# Macaca fascicularis PDIA3 (Protein disulfide-isomerase) [A0A2K5TWT3]

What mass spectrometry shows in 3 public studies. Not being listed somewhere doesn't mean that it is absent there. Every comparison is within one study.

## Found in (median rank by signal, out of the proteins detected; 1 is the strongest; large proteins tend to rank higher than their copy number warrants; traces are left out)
- liver [no. 66 of 4300 (1 study)]
- sperm [no. 610 of 1500 (1 study)]

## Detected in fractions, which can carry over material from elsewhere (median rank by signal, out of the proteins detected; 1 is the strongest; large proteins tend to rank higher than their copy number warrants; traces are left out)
- cerebral cortex, synaptosomes [no. 71 of 7900 (1 study)]